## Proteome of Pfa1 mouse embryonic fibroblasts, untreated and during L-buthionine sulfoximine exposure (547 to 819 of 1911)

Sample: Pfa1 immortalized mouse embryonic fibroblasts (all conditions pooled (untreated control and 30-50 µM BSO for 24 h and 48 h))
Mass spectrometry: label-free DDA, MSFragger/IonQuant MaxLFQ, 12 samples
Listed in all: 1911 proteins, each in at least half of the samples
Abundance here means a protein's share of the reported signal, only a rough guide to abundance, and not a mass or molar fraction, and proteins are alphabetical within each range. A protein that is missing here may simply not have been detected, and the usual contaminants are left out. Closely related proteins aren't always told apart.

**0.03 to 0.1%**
Gene name,Description
Actr1b,Beta-centractin
Arpc3,Actin-related protein 2/3 complex subunit 3
Bzw1,eIF5-mimic protein 2
Dld,"Dihydrolipoyl dehydrogenase, mitochondrial"
Eif4a3,Eukaryotic initiation factor 4A-III
Naa15,"N-alpha-acetyltransferase 15, NatA auxiliary subunit"
Rab10,Ras-related protein Rab-10
Rrm2,Ribonucleoside-diphosphate reductase subunit M2
Snrnp70,U1 small nuclear ribonucleoprotein 70 kDa

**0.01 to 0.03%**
Gene,Name
Aacs,Acetoacetyl-CoA synthetase
Acat2,"Acetyl-CoA acetyltransferase, cytosolic"
Acly,ATP-citrate synthase
Aco2,"Aconitate hydratase, mitochondrial"
Acot9,"Acyl-coenzyme A thioesterase 9, mitochondrial"
Actg1,"Actin, cytoplasmic 2"
Actr1a,Alpha-centractin
Actr2,Actin-related protein 2
Adsl,Adenylosuccinate lyase
Aifm1,"Apoptosis-inducing factor 1, mitochondrial"
Aldh18a1,Delta-1-pyrroline-5-carboxylate synthase
Aldh1l2,Mitochondrial 10-formyltetrahydrofolate dehydrogenase
Anp32e,Acidic leucine-rich nuclear phosphoprotein 32 family member E
Anxa7,Annexin A7
Ap2b1,AP-2 complex subunit beta
Apex1,DNA repair nuclease/redox regulator APEX1
Api5,Apoptosis inhibitor 5
Arcn1,Coatomer subunit delta
Arf1,ADP-ribosylation factor 1
Arpc1b,Actin-related protein 2/3 complex subunit 1B
Arpc5,Actin-related protein 2/3 complex subunit 5
Atp1a1,Sodium/potassium-transporting ATPase subunit alpha-1
Atp5mg,"ATP synthase F(0) complex subunit g, mitochondrial"
Atp6v1c1,V-type proton ATPase subunit C 1
Atxn10,Ataxin-10
Baiap2,BAR/IMD domain-containing adapter protein 2
Birc6,Dual E2 ubiquitin-conjugating enzyme/E3 ubiquitin-protein ligase BIRC6
Blmh,Bleomycin hydrolase
Blvrb,Flavin reductase (NADPH)
Bsg,Basigin
Bzw2,eIF5-mimic protein 1
Calu,Calumenin
Cd63,CD63 antigen
Cdc37,Hsp90 co-chaperone Cdc37
Cdh2,Cadherin-2
Chordc1,Cysteine and histidine-rich domain-containing protein 1
Cnn2,Calponin-2
Copa,Coatomer subunit alpha
Copb1,Coatomer subunit beta
Copg1,Coatomer subunit gamma-1
Cops2,COP9 signalosome complex subunit 2
Cops3,COP9 signalosome complex subunit 3
Cops4,COP9 signalosome complex subunit 4
Cops6,COP9 signalosome complex subunit 6
Cops7a,COP9 signalosome complex subunit 7a
Coro1c,Coronin-1C
Cox6c,Cytochrome c oxidase subunit 6C
Csde1,Cold shock domain-containing protein E1
Csnk2a1,Casein kinase II subunit alpha
Csnk2b,Casein kinase II subunit beta
Cth,Cystathionine gamma-lyase
Ctps1,CTP synthase 1
Cyb5b,Cytochrome b5 type B
Cyc1,"Cytochrome c1, heme protein, mitochondrial"
Dazap1,DAZ-associated protein 1
Ddb1,DNA damage-binding protein 1
Ddx18,ATP-dependent RNA helicase DDX18
Ddx47,Probable ATP-dependent RNA helicase DDX47
Dek,Protein DEK
Des,Desmin
Dkc1,H/ACA ribonucleoprotein complex subunit DKC1
Dlat,"Dihydrolipoyllysine-residue acetyltransferase component of pyruvate dehydrogenase complex, mitochondrial"
Dlst,"Dihydrolipoyllysine-residue succinyltransferase component of 2-oxoglutarate dehydrogenase complex, mitochondrial"
Dnajc2,DnaJ homolog subfamily C member 2
Edf1,Endothelial differentiation-related factor 1
Eef1e1,Eukaryotic translation elongation factor 1 epsilon-1
Eftud2,116 kDa U5 small nuclear ribonucleoprotein component
Eif2a,Eukaryotic translation initiation factor 2A
Eif3d,Eukaryotic translation initiation factor 3 subunit D
Eif3g,Eukaryotic translation initiation factor 3 subunit G
Eif3k,Eukaryotic translation initiation factor 3 subunit K
Eif3l,Eukaryotic translation initiation factor 3 subunit L
Eif4e,Eukaryotic translation initiation factor 4E
Eif4g2,Eukaryotic translation initiation factor 4 gamma 2
Eif6,Eukaryotic translation initiation factor 6
Eno3,Beta-enolase
Etfa,"Electron transfer flavoprotein subunit alpha, mitochondrial"
Etfb,Electron transfer flavoprotein subunit beta
Farsb,Phenylalanine--tRNA ligase beta subunit
Fh,"Fumarate hydratase, mitochondrial"
Fkbp2,Peptidyl-prolyl cis-trans isomerase FKBP2
Flii,Protein flightless-1 homolog
Ganab,Neutral alpha-glucosidase AB
Gcn1,Stalled ribosome sensor GCN1
Glud1,"Glutamate dehydrogenase 1, mitochondrial"
Gnas,Guanine nucleotide-binding protein G(s) subunit alpha isoforms XLas
Gnb1,Guanine nucleotide-binding protein G(I)/G(S)/G(T) subunit beta-1
Gnl1,Guanine nucleotide-binding protein-like 1
Grhpr,Glyoxylate reductase/hydroxypyruvate reductase
Grpel1,"GrpE protein homolog 1, mitochondrial"
Gtpbp4,GTP-binding protein 4
Hars1,"Histidine--tRNA ligase, cytoplasmic"
Hdac1,Histone deacetylase 1
Hyou1,Hypoxia up-regulated protein 1
Iars1,"Isoleucine--tRNA ligase, cytoplasmic"
Ide,Insulin-degrading enzyme
Idh3a,"Isocitrate dehydrogenase [NAD] subunit alpha, mitochondrial"
Igf2bp1,Insulin-like growth factor 2 mRNA-binding protein 1
Igf2bp3,Insulin-like growth factor 2 mRNA-binding protein 3
Immt,MICOS complex subunit Mic60
Ints1,Integrator complex subunit 1
Ipo7,Importin-7
Jpt2,Jupiter microtubule associated homolog 2
Kpna4,Importin subunit alpha-3
Ktn1,Kinectin
Lasp1,LIM and SH3 domain protein 1
Lman1,Protein ERGIC-53
Lmnb1,Lamin-B1
Lox,Protein-lysine 6-oxidase
Luc7l2,Putative RNA-binding protein Luc7-like 2
Lyar,Cell growth-regulating nucleolar protein
Macroh2a1,Core histone macro-H2A.1
Magoh,Protein mago nashi homolog
Manf,Mesencephalic astrocyte-derived neurotrophic factor
Mapk1,Mitogen-activated protein kinase 1
Mbnl1,Muscleblind-like protein 1
Mcm6,DNA replication licensing factor MCM6
Me1,NADP-dependent malic enzyme
Mrto4,mRNA turnover protein 4 homolog
Mtco2,Cytochrome c oxidase subunit 2
Mthfd2,"Bifunctional methylenetetrahydrofolate dehydrogenase/cyclohydrolase, mitochondrial"
Myef2,Myelin expression factor 2
Myo1c,Unconventional myosin-Ic
Naa50,N-alpha-acetyltransferase 50
Nasp,Nuclear autoantigenic sperm protein
Nfu1,"NFU1 iron-sulfur cluster scaffold homolog, mitochondrial"
Nhp2,H/ACA ribonucleoprotein complex subunit 2
Niban2,Protein Niban 2
Nifk,MKI67 FHA domain-interacting nucleolar phosphoprotein
Nln,"Neurolysin, mitochondrial"
Nsun2,RNA cytosine C(5)-methyltransferase NSUN2
Nudcd2,NudC domain-containing protein 2
Nudt21,Cleavage and polyadenylation specificity factor subunit 5
Nup35,Nucleoporin NUP35
Nup93,Nuclear pore complex protein Nup93
Oat,"Ornithine aminotransferase, mitochondrial"
Ogfr,Opioid growth factor receptor
P4ha1,Prolyl 4-hydroxylase subunit alpha-1
Pck2,"Phosphoenolpyruvate carboxykinase [GTP], mitochondrial"
Pcolce,Procollagen C-endopeptidase enhancer 1
Pdcd5,Programmed cell death protein 5
Pdcd6ip,Programmed cell death 6-interacting protein
Pdcl3,Phosducin-like protein 3
Pdha1,"Pyruvate dehydrogenase E1 component subunit alpha, somatic form, mitochondrial"
Pds5b,Sister chromatid cohesion protein PDS5 homolog B
Pes1,Pescadillo homolog
Pfdn2,Prefoldin subunit 2
Pgam1,Phosphoglycerate mutase 1
Pgrmc1,Membrane-associated progesterone receptor component 1
Plod3,Multifunctional procollagen lysine hydroxylase and glycosyltransferase LH3
Pls3,Plastin-3
Pnp,Purine nucleoside phosphorylase
Poldip3,Polymerase delta-interacting protein 3
Por,NADPH--cytochrome P450 reductase
Ppa1,Inorganic pyrophosphatase
Ppic,Peptidyl-prolyl cis-trans isomerase C
Ppm1g,Protein phosphatase 1G
Ppp1cb,Serine/threonine-protein phosphatase PP1-beta catalytic subunit
Ppp2r5c,Serine/threonine-protein phosphatase 2A 56 kDa regulatory subunit gamma isoform
Prdx3,"Thioredoxin-dependent peroxide reductase, mitochondrial"
Prdx4,Peroxiredoxin-4
Prdx5,"Peroxiredoxin-5, mitochondrial"
Prkar2a,cAMP-dependent protein kinase type II-alpha regulatory subunit
Prmt1,Protein arginine N-methyltransferase 1
Prpf8,Pre-mRNA-processing-splicing factor 8
Prps1,Ribose-phosphate pyrophosphokinase 1
Prrc2a,Protein PRRC2A
Psma2,Proteasome subunit alpha type-2
Psma3,Proteasome subunit alpha type-3
Psmb4,Proteasome subunit beta type-4
Psmb6,Proteasome subunit beta type-6
Psmc3,26S proteasome regulatory subunit 6A
Psmc5,26S proteasome regulatory subunit 8
Psmd13,26S proteasome non-ATPase regulatory subunit 13
Psmd3,26S proteasome non-ATPase regulatory subunit 3
Psmd6,26S proteasome non-ATPase regulatory subunit 6
Psme2,Proteasome activator complex subunit 2
Psme3,Proteasome activator complex subunit 3
Puf60,Poly(U)-binding-splicing factor PUF60
Pycr2,Pyrroline-5-carboxylate reductase 2
Pygb,"Glycogen phosphorylase, brain form"
Rab14,Ras-related protein Rab-14
Rab2a,Ras-related protein Rab-2A
Rad23b,UV excision repair protein RAD23 homolog B
Raly,RNA-binding protein Raly
Rap1b,Ras-related protein Rap-1b
Rbbp4,Histone-binding protein RBBP4
Rcc1,Regulator of chromosome condensation
Rfc5,Replication factor C subunit 5
Rhoc,Rho-related GTP-binding protein RhoC
Rnps1,RNA-binding protein with serine-rich domain 1
Rpf2,Ribosome production factor 2 homolog
Rpl22l1,Ribosomal protein eL22-like 1
Rpl7l1,Large ribosomal subunit protein uL30-like 1
Rpn2,Dolichyl-diphosphooligosaccharide--protein glycosyltransferase subunit 2
Rrm1,Ribonucleoside-diphosphate reductase large subunit
Rrp9,U3 small nucleolar RNA-interacting protein 2
Ruvbl1,RuvB-like 1
Ruvbl2,RuvB-like 2
Sacs,Sacsin
Safb,Scaffold attachment factor B1
Sap18,Histone deacetylase complex subunit SAP18
Sars1,"Serine--tRNA ligase, cytoplasmic"
Sbds,Ribosome maturation protein SBDS
Sec23b,Protein transport protein Sec23B
Sec31a,Protein transport protein Sec31A
Sec61b,Protein transport protein Sec61 subunit beta
Septin9,Septin-9
Sf1,Splicing factor 1
Sf3a1,Splicing factor 3A subunit 1
Sf3b1,Splicing factor 3B subunit 1
Sf3b3,Splicing factor 3B subunit 3
Sf3b4,Splicing factor 3B subunit 4
Sh3gl1,Endophilin-A2
Slc16a1,Monocarboxylate transporter 1
Slc25a12,"Electrogenic aspartate/glutamate antiporter SLC25A12, mitochondrial"
Slc38a2,Sodium-coupled neutral amino acid symporter 2
Snrpa1,U2 small nuclear ribonucleoprotein A'
Snrpb,Small nuclear ribonucleoprotein-associated protein B
Snrpg,Small nuclear ribonucleoprotein G
Snx3,Sorting nexin-3
Snx5,Sorting nexin-5
Sod2,"Superoxide dismutase [Mn], mitochondrial"
Sptbn1,"Spectrin beta chain, non-erythrocytic 1"
Srrt,Serrate RNA effector molecule homolog
Srsf5,Serine/arginine-rich splicing factor 5
Ssr4,Translocon-associated protein subunit delta
Ssrp1,FACT complex subunit SSRP1
Supt16h,FACT complex subunit SPT16
Taldo1,Transaldolase
Tars1,"Threonine--tRNA ligase 1, cytoplasmic"
Tbl3,Transducin beta-like protein 3
Tcea1,Transcription elongation factor A protein 1
Tcerg1,Transcription elongation regulator 1
Timm8a1,Mitochondrial import inner membrane translocase subunit Tim8 A
Tln2,Talin-2
Tnpo1,Transportin-1
Tomm34,Mitochondrial import receptor subunit TOM34
Top1,DNA topoisomerase 1
Tp53,Cellular tumor antigen p53
Tra2b,Transformer-2 protein homolog beta
Trip12,E3 ubiquitin-protein ligase TRIP12
Tubb2a,Tubulin beta-2A chain
Txndc5,Thioredoxin domain-containing protein 5
Txnrd1,"Thioredoxin reductase 1, cytoplasmic"
U2af1,Splicing factor U2AF 35 kDa subunit
Ubap2l,Ubiquitin-associated protein 2-like
Ube2c,Ubiquitin-conjugating enzyme E2 C
Ube2m,NEDD8-conjugating enzyme Ubc12
Ubl4a,Ubiquitin-like protein 4A
Ufd1,Ubiquitin recognition factor in ER-associated degradation protein 1
Ugdh,UDP-glucose 6-dehydrogenase
Upf1,Regulator of nonsense transcripts 1
Uqcrc1,"Cytochrome b-c1 complex subunit 1, mitochondrial"
Uso1,General vesicular transport factor p115
Usp47,Ubiquitin carboxyl-terminal hydrolase 47
Vapb,Vesicle-associated membrane protein-associated protein B
Vps35,Vacuolar protein sorting-associated protein 35
Wars1,"Tryptophan--tRNA ligase, cytoplasmic"
Wdr5,WD repeat-containing protein 5
Xpo5,Exportin-5
Yars1,"Tyrosine--tRNA ligase, cytoplasmic"
Ythdf2,YTH domain-containing family protein 2
Zw10,Centromere/kinetochore protein zw10 homolog